== TTL Uric acid degradation bifunctional protein TTL, Arabidopsis thaliana ==

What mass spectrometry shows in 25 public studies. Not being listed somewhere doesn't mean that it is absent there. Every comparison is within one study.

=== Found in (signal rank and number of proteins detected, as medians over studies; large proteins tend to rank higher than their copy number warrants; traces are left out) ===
rosette | no. 1200 of 2500 (1 study)
cell suspension culture | no. 2100 of 4800 (1 study)
root | no. 2700 of 7100 (4 studies, 2000 to 5000)
leaf | no. 1800 of 3200 (3 studies, 1600 to 2200)
leaf epidermis (Arabidopsis thaliana with Fusarium graminearum) | no. 2100 of 3600 (1 study)
seedling | no. 2600 of 4900 (7 studies, 2000 to 4600)
whole plant | no. 3000 of 4800 (4 studies, 2500 to 5400)
cultured cells | no. 3000 of 4700 (2 studies, 1700 to 4400)
seed | no. 4000 of 7800 (1 study)

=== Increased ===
nitrogen starvation vs control with nitrogen [Arabidopsis thaliana Col-0 plants]: 1.8× (n=4)
carbon starvation vs control with carbon, in atg5 knockout [Arabidopsis thaliana plants]: 1.7× (n=4)
nitrogen starvation vs control with nitrogen, in atg5 knockout [Arabidopsis thaliana plants]: 1.8× (n=4)
nitrogen starvation vs control with nitrogen, in atg7 knockout [Arabidopsis thaliana plants]: 2× (n=4); this study has 2 more such comparisons

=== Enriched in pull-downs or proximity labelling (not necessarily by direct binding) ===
GFP-FREE1 pull-down vs GFP alone [anti-GFP pull-downs from Arabidopsis thaliana seedlings]: quantified only in GFP-FREE1 (n=3)